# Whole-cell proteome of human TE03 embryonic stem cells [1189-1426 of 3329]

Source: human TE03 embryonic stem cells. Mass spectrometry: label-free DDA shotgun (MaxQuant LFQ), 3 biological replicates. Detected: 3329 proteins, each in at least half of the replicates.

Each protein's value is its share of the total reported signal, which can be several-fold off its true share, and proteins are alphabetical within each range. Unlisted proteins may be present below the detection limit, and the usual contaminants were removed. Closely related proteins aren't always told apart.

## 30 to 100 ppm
AAAS (Aladin); AASDHPPT (L-aminoadipate-semialdehyde dehydrogenase-phosphopantetheinyl transferase); ACOT13 (Acyl-coenzyme A thioesterase 13); ACSL4 (Long-chain-fatty-acid--CoA ligase 4); ADRM1 (Proteasomal ubiquitin receptor ADRM1); AGK (Acylglycerol kinase, mitochondrial); AHCYL1 (S-adenosylhomocysteine hydrolase-like protein 1); ALDH4A1 (Delta-1-pyrroline-5-carboxylate dehydrogenase, mitochondrial); AP1M1 (AP-1 complex subunit mu-1); ARRB1 (Beta-arrestin-1); ASMTL (Probable bifunctional dTTP/UTP pyrophosphatase/methyltransferase protein); ASNS (Asparagine synthetase [glutamine-hydrolyzing]); ATP5ME (ATP synthase F(0) complex subunit e, mitochondrial); ATP5MK (ATP synthase F(0) complex subunit k, mitochondrial); ATXN2L (Ataxin-2-like protein); B2M (Beta-2-microglobulin); BCAM (Basal cell adhesion molecule); BCAS2 (Pre-mRNA-splicing factor SPF27); BCLAF1 (Bcl-2-associated transcription factor 1); BRD4 (Bromodomain-containing protein 4); CARS1 (Cysteine--tRNA ligase, cytoplasmic).
CASP3 (Caspase-3); CBX1 (Chromobox protein homolog 1); CCAR1 (Cell division cycle and apoptosis regulator protein 1); CD2AP (CD2-associated protein); CHCHD3 (MICOS complex subunit MIC19); CHEK2 (Serine/threonine-protein kinase Chk2); CHERP (Calcium homeostasis endoplasmic reticulum protein); CIAPIN1 (Anamorsin); CKMT1A (Creatine kinase U-type, mitochondrial); CLU (Clusterin); CMPK1 (UMP-CMP kinase); CNOT1 (CCR4-NOT transcription complex subunit 1); CNP (2',3'-cyclic-nucleotide 3'-phosphodiesterase); COPS2 (COP9 signalosome complex subunit 2); COPS3 (COP9 signalosome complex subunit 3); COTL1 (Coactosin-like protein); COX6C (Cytochrome c oxidase subunit 6C); CROCC (Rootletin); CRYZ (Quinone oxidoreductase); CSRP2 (Cysteine and glycine-rich protein 2); CSTF1 (Cleavage stimulation factor subunit 1).
CSTF2 (Cleavage stimulation factor subunit 2); CTNNBL1 (Beta-catenin-like protein 1); CUL3 (Cullin-3); CUTA (Protein CutA); CYB5B (Cytochrome b5 type B); CYC1 (Cytochrome c1, heme protein, mitochondrial); DAP3 (Small ribosomal subunit protein mS29); DFFA (DNA fragmentation factor subunit alpha); DHCR24 (Delta(24)-sterol reductase); DHTKD1 (2-oxoadipate dehydrogenase complex component E1); DIAPH1 (Protein diaphanous homolog 1); DNAJB1 (DnaJ homolog subfamily B member 1); DNAJB11 (DnaJ homolog subfamily B member 11); DNMT1 (DNA (cytosine-5)-methyltransferase 1); DNPEP (Aspartyl aminopeptidase); DRG1 (Developmentally-regulated GTP-binding protein 1); DYNC1LI1 (Cytoplasmic dynein 1 light intermediate chain 1); DYNLT1 (Dynein light chain Tctex-type 1); EBP (3-beta-hydroxysteroid-Delta(8),Delta(7)-isomerase); EEA1 (Early endosome antigen 1); EIF3J (Eukaryotic translation initiation factor 3 subunit J).
EMC1 (ER membrane protein complex subunit 1); EPCAM (Epithelial cell adhesion molecule); EXOSC10 (Exosome complex component 10); FAF2 (FAS-associated factor 2); FAHD2A/FAHD2B (Oxaloacetate tautomerase FAHD2A, mitochondrial); FAM162A (Protein FAM162A); FBXO2 (F-box only protein 2); FDFT1 (Squalene synthase); FKBP2 (Peptidyl-prolyl cis-trans isomerase FKBP2); FLOT2 (Flotillin-2); GCA (Grancalcin); GIT1 (ARF GTPase-activating protein GIT1); GLOD4; GLS (Glutaminase kidney isoform, mitochondrial); GPD2 (Glycerol-3-phosphate dehydrogenase, mitochondrial); GPS1 (COP9 signalosome complex subunit 1); GPX1 (Glutathione peroxidase 1); GSN (Gelsolin); GSTM2 (Glutathione S-transferase Mu 2); GTPBP1 (GTP-binding protein 1); GYG1 (Glycogenin-1).
HGS (Hepatocyte growth factor-regulated tyrosine kinase substrate); HIBADH (3-hydroxyisobutyrate dehydrogenase, mitochondrial); HM13 (Signal peptide peptidase); HMGN3 (High mobility group nucleosome-binding domain-containing protein 3); HNRNPLL (Heterogeneous nuclear ribonucleoprotein L-like); ILVBL (2-hydroxyacyl-CoA lyase 2); ISOC2 (Isochorismatase domain-containing protein 2); IST1 (IST1 homolog); ITPA (Inosine triphosphate pyrophosphatase); JPT1 (Jupiter microtubule associated homolog 1); JPT2 (Jupiter microtubule associated homolog 2); KLC1 (Kinesin light chain 1); KPNA3 (Importin subunit alpha-4); LAMC1 (Laminin subunit gamma-1); LAMP1 (Lysosome-associated membrane glycoprotein 1); LAMP2 (Lysosome-associated membrane glycoprotein 2); LIN28B (Protein lin-28 homolog B); LSM3 (U6 snRNA-associated Sm-like protein LSm3); LSM6 (U6 snRNA-associated Sm-like protein LSm6); LSM7 (U6 snRNA-associated Sm-like protein LSm7); LSM8 (U6 snRNA-associated Sm-like protein LSm8).
LUC7L3 (Luc7-like protein 3); MAP1S (Microtubule-associated protein 1S); MARCKS (Myristoylated alanine-rich C-kinase substrate); MAT2B (Methionine adenosyltransferase 2 subunit beta); MCTS1 (Malignant T-cell-amplified sequence 1); MPST (3-mercaptopyruvate sulfurtransferase); MRE11 (Double-strand break repair protein MRE11); MRTO4 (mRNA turnover protein 4 homolog); MTA1 (Metastasis-associated protein MTA1); MYO5A (Unconventional myosin-Va); MYO6 (Unconventional myosin-VI); NACC1 (Nucleus accumbens-associated protein 1); NAXE (NAD(P)H-hydrate epimerase); NDUFA8 (NADH dehydrogenase [ubiquinone] 1 alpha subcomplex subunit 8); NDUFA9 (NADH dehydrogenase [ubiquinone] 1 alpha subcomplex subunit 9, mitochondrial); NEDD8 (Ubiquitin-like protein NEDD8); NPLOC4 (Nuclear protein localization protein 4 homolog); NUP133 (Nuclear pore complex protein Nup133); NUP54 (Nucleoporin p54); NUP62 (Nuclear pore glycoprotein p62); OCIAD1 (OCIA domain-containing protein 1).
OPA1 (Dynamin-like GTPase OPA1, mitochondrial); PAIP1 (Polyadenylate-binding protein-interacting protein 1); PBDC1 (Protein PBDC1); PCCA (Propionyl-CoA carboxylase alpha chain, mitochondrial); PCYOX1 (Prenylcysteine oxidase 1); PDCD5 (Programmed cell death protein 5); PDCD6 (Programmed cell death protein 6); PDLIM5 (PDZ and LIM domain protein 5); PEA15 (Astrocytic phosphoprotein PEA-15); PFDN1 (Prefoldin subunit 1); PFDN6 (Prefoldin subunit 6); PHF5A (PHD finger-like domain-containing protein 5A); PLD3 (5'-3' exonuclease PLD3); PMPCA (Mitochondrial-processing peptidase subunit alpha); PNN (Pinin); PNPT1 (Polyribonucleotide nucleotidyltransferase 1, mitochondrial); POLD1 (DNA polymerase delta catalytic subunit); POLR2A (DNA-directed RNA polymerase II subunit RPB1); POLR2E (DNA-directed RNA polymerases I, II, and III subunit RPABC1); PPIH (Peptidyl-prolyl cis-trans isomerase H); PPP1CC (Serine/threonine-protein phosphatase PP1-gamma catalytic subunit).
PPP1R7 (Protein phosphatase 1 regulatory subunit 7); PPP6C (Serine/threonine-protein phosphatase 6 catalytic subunit); PRCP (Lysosomal Pro-X carboxypeptidase); PRKAR2A (cAMP-dependent protein kinase type II-alpha regulatory subunit); PRPF40A (Pre-mRNA-processing factor 40 homolog A); PRPF6 (Pre-mRNA-processing factor 6); PSME3 (Proteasome activator complex subunit 3); PSPH (Phosphoserine phosphatase); PTCD3 (Small ribosomal subunit protein mS39); QKI (KH domain-containing RNA-binding protein QKI); RAB13 (Ras-related protein Rab-13); RAB18 (Ras-related protein Rab-18); RAE1 (mRNA export factor RAE1); RBM25 (RNA-binding protein 25); RBM3 (RNA-binding protein 3); RBM8A (RNA-binding protein 8A); RDH11 (Retinol dehydrogenase 11); RFC2 (Replication factor C subunit 2); RFC5 (Replication factor C subunit 5); RHOG (Rho-related GTP-binding protein RhoG); RIF1 (Telomere-associated protein RIF1).
RNF213 (E3 ubiquitin-protein ligase RNF213); RNPS1 (RNA-binding protein with serine-rich domain 1); RO60 (RNA-binding protein RO60); RPL36A/RPL36AL (Large ribosomal subunit protein eL42); RRAS2 (Ras-related protein R-Ras2); RRP1B (Ribosomal RNA processing protein 1 homolog B); RTTN (Rotatin); S100A13 (Protein S100-A13); SAMM50 (Sorting and assembly machinery component 50 homolog); SCP2 (Sterol carrier protein 2); SEC11A (Signal peptidase complex catalytic subunit SEC11A); SEC23B (Protein transport protein Sec23B); SEC23IP (SEC23-interacting protein); SEC63 (Translocation protein SEC63 homolog); SF3B5 (Splicing factor 3B subunit 5); SF3B6 (Splicing factor 3B subunit 6); SGTA (Small glutamine-rich tetratricopeptide repeat-containing protein alpha); SH3BGRL3 (SH3 domain-binding glutamic acid-rich-like protein 3); SKIC8 (Superkiller complex protein 8); SLC25A1 (Tricarboxylate transport protein, mitochondrial); SLC25A4 (ADP/ATP translocase 1).
SMAD4 (Mothers against decapentaplegic homolog 4); SMARCB1 (SWI/SNF-related matrix-associated actin-dependent regulator of chromatin subfamily B member 1); SMC4 (Structural maintenance of chromosomes protein 4); SMPDL3B (Acid sphingomyelinase-like phosphodiesterase 3b); SNRPG/SNRPGP15 (Small nuclear ribonucleoprotein G); SNX12 (Sorting nexin-12); SNX3 (Sorting nexin-3); SPTLC1 (Serine palmitoyltransferase 1); SRP68 (Signal recognition particle subunit SRP68); SRSF10 (Serine/arginine-rich splicing factor 10); SRSF5 (Serine/arginine-rich splicing factor 5); STAU1 (Double-stranded RNA-binding protein Staufen homolog 1); SUCLA2 (Succinate--CoA ligase [ADP-forming] subunit beta, mitochondrial); SUCLG1 (Succinate--CoA ligase [ADP/GDP-forming] subunit alpha, mitochondrial); SUMO1 (Small ubiquitin-related modifier 1); SYPL1 (Synaptophysin-like protein 1); TAF15 (TATA-binding protein-associated factor 2N); TBCE (Tubulin-specific chaperone E); TBL3 (Transducin beta-like protein 3); TFG (Protein TFG); THYN1 (Thymocyte nuclear protein 1).
TIMM13 (Mitochondrial import inner membrane translocase subunit Tim13); TIMM44 (Mitochondrial import inner membrane translocase subunit TIM44); TM9SF3 (Transmembrane 9 superfamily member 3); TMED7 (Transmembrane emp24 domain-containing protein 7); TMEM43 (Transmembrane protein 43); TRA2A (Transformer-2 protein homolog alpha); TRIM25 (E3 ubiquitin/ISG15 ligase TRIM25); TUBG1/TUBG2 (Tubulin gamma-1 chain); UBTF (Nucleolar transcription factor 1); UCHL3 (Ubiquitin carboxyl-terminal hydrolase isozyme L3); USP39 (Ubiquitin carboxyl-terminal hydrolase 39); UTF1 (Undifferentiated embryonic cell transcription factor 1); VAPB (Vesicle-associated membrane protein-associated protein B/C); VBP1 (Prefoldin subunit 3); VPS29 (Vacuolar protein sorting-associated protein 29); VPS4B (Vacuolar protein sorting-associated protein 4B); VRK1 (Serine/threonine-protein kinase VRK1); VTA1 (Vacuolar protein sorting-associated protein VTA1 homolog); WBP11 (WW domain-binding protein 11); WDR5 (WD repeat-containing protein 5); WDR77 (Methylosome protein WDR77).
XPOT (Exportin-T); YAP1 (Transcriptional coactivator YAP1); YBX3 (Y-box-binding protein 3); YTHDC1 (YTH domain-containing protein 1); ZMYND8 (Zinc finger MYND-type containing 8); ZNF326 (DBIRD complex subunit ZNF326); ZNF462 (Zinc finger protein 462).